**Homo sapiens TMEM35B – Transmembrane protein 35B**

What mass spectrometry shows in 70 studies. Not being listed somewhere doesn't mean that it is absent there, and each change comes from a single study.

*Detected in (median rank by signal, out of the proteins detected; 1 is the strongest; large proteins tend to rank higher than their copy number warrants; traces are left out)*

LPS141 cells [#2700 of 6600 (1 study)]
thoracic aorta [#2800 of 6800 (1 study)]
CD4+ T cells [#3000 of 7700 (2 studies, 2000 to 4000)]
T cells [#2300 of 4400 (1 study)]
NCI-H2030 cells [#3100 of 6200 (1 study)]
liver [#2800 of 4700 (2 studies, 2700 to 2900)]
AML cells [#3400 of 6600 (1 study)]
bile duct [#2900 of 4600 (1 study)]
PSN1 cells [#4100 of 8900 (1 study)]
dermal fibroblasts [#3800 of 7500 (2 studies, 3700 to 3900)]
induced pluripotent stem cells [#4100 of 7800 (3 studies, 3100 to 4900)]
THP-1 cells [#3700 of 6200 (1 study)]
LGG275 astrocytoma cells [#3500 of 5300 (1 study)]
leukemic stem/progenitor cells [#4300 of 7800 (1 study)]
SUM159PT cells [#3700 of 5500 (1 study)]
HMy2.C1R cells [#4300 of 7700 (1 study)]
SW480 cells [#4300 of 7200 (2 studies, 3400 to 5100)]
HCT116 cells [#4100 of 6500 (4 studies, 3100 to 4700)]
liver metastasis [#4400 of 7000 (1 study)]
mobilized peripheral blood CD34+ cells [#4900 of 8300 (1 study)]
DU145 cells [#4300 of 6200 (2 studies, 4100 to 4400)]
Jurkat cells [#4700 of 7500 (1 study)]
A549 cells [#5000 of 8300 (2 studies, 4200 to 5800)]
OV231 cells [#4600 of 7200 (1 study)]
K562 cells [#5000 of 7700 (4 studies, 3600 to 5300)]
Huh7 cells [#4900 of 7400 (1 study)]
A431 cells [#5100 of 7900 (1 study)]
blood outgrowth endothelial cells [#5400 of 8300 (1 study)]
fibroblasts [#5200 of 7600 (1 study)]
SW1463 cells [#5500 of 8600 (1 study)]
PC-3 cells [#5800 of 9000 (1 study)]
ovarian tumor [#5800 of 8900 (1 study)]
cardiac endothelial cells [#5600 of 8400 (1 study)]
HEK293 cells [#5800 of 9000 (3 studies, 4500 to 6300)]
HUVEC [#5700 of 8500 (1 study)]
liver endothelial cells [#5800 of 8400 (1 study)]
kidney endothelial cells [#5900 of 8500 (1 study)]
DLD-1 cells [#6300 of 9300 (2 studies, 6200 to 6400)]

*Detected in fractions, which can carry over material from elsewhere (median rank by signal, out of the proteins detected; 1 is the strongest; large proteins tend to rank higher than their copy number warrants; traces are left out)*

P493-6 cells, membranes [#410 of 2700 (1 study)]

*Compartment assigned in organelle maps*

endoplasmic reticulum membrane [HEK293 cells]
endoplasmic reticulum [HEK293 cells]

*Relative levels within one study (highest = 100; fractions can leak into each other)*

HCC1569 cells 100, HCC70 cells 80, BT-549 cells 62, HCC1937 cells 57, down to HCC1954 cells 24
SUM149PT cells 100, BT-20 cells 54, HCC38 cells 54, CAL-51 cells 51, down to HCC1419 cells 37
HCC1937 cells 100, MDA-MB-231 cells 74, HCC2157 cells 64, MDA-MB-468 cells 54, down to SUM185PE cells 18
COG-LL-355h cells 100, TALL-104 cells 88, COG-LL-394h cells 83, 697 cells 82, down to KARPAS-45 cells 43
fractions of neural stem cells: nucleus 100, whole 48, cytosol 28
MOLM-16 cells 100, NOMO-1 cells 67, K562 cells 46
fractions of MDA-MB-231 cells: motile vesicles 100, blebbisomes 56, large extracellular vesicles 52, small extracellular vesicles 12

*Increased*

riboflavin-deficient vs 1 µM riboflavin medium, 144 h, in human A375 melanoma cells: 1.8-fold (n=5)
gefitinib (48 h) vs untreated, both with BCL6 siRNA, in human A431 epidermoid carcinoma cells: 1.4-fold (n=3)
adipogenic differentiation (14 days) vs undifferentiated, in human bone marrow-derived mesenchymal stromal cells expanded in culture: 2.1-fold (n=5)
ancestral SARS-CoV-2 (3 days) vs not infected, in human Calu-3 lung adenocarcinoma cells: 1.3-fold (n=3)
ancestral SARS-CoV-2 (7 days) vs not infected, in human Calu-3 lung adenocarcinoma cells: 1.4-fold (n=3)
alpha variant SARS-CoV-2 (7 days) vs not infected, in human Calu-3 lung adenocarcinoma cells: 1.8-fold (n=3)
ATP5F1B knockout vs wild type, in human HEK293 cells: 1.7-fold (n=3)
SDHA knockout vs control, in human HEK293 cells: 2.1-fold (n=3)
chronic heat stress 39 °C for 1 day vs 37 °C, Hsp90α knockout, in human HEK293T cells: 1.5-fold (n=3)
chronic heat stress 39 °C for 4 days vs 37 °C, Hsp90α knockout, in human HEK293T cells: 1.5-fold (n=3)
NDUFB10 knockout vs wild type, in human HEK293T cells: 1.5-fold (n=3)
10 µM DUBTAC A1 (48 h) vs DMSO, in human Huh7 cells: 2.2-fold (n=3)
Inflachromene (5 days) vs untreated, in proliferative early-passage human IMR90 lung fibroblasts: 1.9-fold (n=3)
serum starvation (0.01% FBS, 1 day) vs complete medium, in proliferative early-passage human IMR90 lung fibroblasts: 1.9-fold (n=3)
hydrogen peroxide (2 h, lysed 24 h later) vs untreated, in proliferative early-passage human IMR90 lung fibroblasts: 1.9-fold (n=3)
replicative senescence vs proliferative cells, in human IMR90 lung fibroblasts: 1.6-fold (n=4)
day 7 of differentiation vs day 0 iPSCs, in human Ff-I01 iPSCs differentiated into hepatocyte-like cells in 2D culture: 2.9-fold (n=3)
day 9 of differentiation vs day 0 iPSCs, in human Ff-I01 iPSCs differentiated into hepatocyte-like cells in 2D culture: 2.1-fold (n=3)
day 11 of differentiation vs day 0 iPSCs, in human Ff-I01 iPSCs differentiated into hepatocyte-like cells in 2D culture: 2.9-fold (n=3)
day 13 of differentiation vs day 0 iPSCs, in human Ff-I01 iPSCs differentiated into hepatocyte-like cells in 2D culture: 3.8-fold (n=3)
day 21 of differentiation vs day 0 iPSCs, in human Ff-I01 iPSCs differentiated into hepatocyte-like cells in 2D culture: 2.9-fold (n=3)
10 nM R1881 vs ethanol vehicle, in human LNCaP cells grown in charcoal-stripped serum medium: 1.6-fold (n=3)
compound T (48 h) vs DMSO, in human LNCaP cells: 1.7-fold (n=3)
CL1-5 cell line vs CL1-0 cell line, in membrane proteins from human lung adenocarcinoma cell lines: 2.3-fold (n=3)
A-83-01 vs no inhibitor, both with TGFb, in human LX2 hepatic stellate cells: 1.7-fold (n=3)
EZH2 inhibitor vs DMSO, in human OCI-Ly8 diffuse large B cell lymphoma cells: 1.6-fold (n=4)
DOT1L inhibitor plus EZH2 inhibitor vs DMSO, in human OCI-Ly8 diffuse large B cell lymphoma cells: 1.6-fold (n=4)
compound T (48 h) vs DMSO, in human PC3 cells: 2.1-fold (n=3)
10 µM TBBPA vs DMSO (4 days), in in vitro differentiated human SGBS adipocytes: 2.5-fold (n=4)
10 µM TBBPS vs DMSO (4 days), in in vitro differentiated human SGBS adipocytes: 2.3-fold (n=4)
10 µM TCBPA vs DMSO (4 days), in in vitro differentiated human SGBS adipocytes: 2.5-fold (n=4)
10 µM TBBPA vs DMSO (8 days), in in vitro differentiated human SGBS adipocytes: 4.8-fold (n=4); this study has 2 more such comparisons
hypoxia vs normoxia, both at pH 7.4, in human SW1222 colorectal cancer cells: 2.4-fold (n=3)
TBXT-inhibiting DARPin D4 vs control DARPin E3_5, both with non-targeting sgRNA, in human UM-Chor1 chordoma cells expressing Cas9: 1.6-fold (n=3)

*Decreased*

ATPAF1, ATPAF2 and FMC1 triple knockout vs wild type, in mitoplasts from human HEK293 cells: 1.6-fold (n=2)
day 7 of neuronal induction vs undifferentiated iPSCs, in human iPSC-derived cells carrying doxycycline-inducible NGN2, cultured feeder-free: quantified only in iPSC (n=3)
day 14 of neuronal induction vs undifferentiated iPSCs, in human iPSC-derived cells carrying doxycycline-inducible NGN2, cultured feeder-free: 6-fold (n=3)
iPSC 201B7 vs parental dermal fibroblasts, in human induced pluripotent stem cells 201B7 vs human dermal fibroblasts HDF1388 in culture: 1.7-fold (n=3)

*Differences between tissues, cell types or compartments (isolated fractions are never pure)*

primary adipocytes vs stromal vascular fraction, in Homo sapiens: 1.5-fold lower (n=7)
membrane/organelle fraction vs cytosol, resting cells, in Homo sapiens CD4+ T cells: 2.3-fold higher (n=3)
MoVes vs small EVs, in extracellular vesicles from human MDA-MB-231 breast cancer cells: 8.4-fold higher (n=3)
nucleus vs whole cell input, in human neural stem cells: 1.8-fold higher (n=4)
nucleus vs cytosol, in human neural stem cells: 3.5-fold higher (n=4)
PC3 vs 22RV1 cells, both vehicle controls in full medium, in Homo sapiens: 3.2-fold lower (n=2)

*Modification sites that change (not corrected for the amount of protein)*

S152 phosphorylation (Q8NCS4): 30 min anti-IgM stimulation vs unstimulated, both with DMSO solvent, in human BL-2 Burkitt lymphoma cells: 1.3-fold higher (n=2)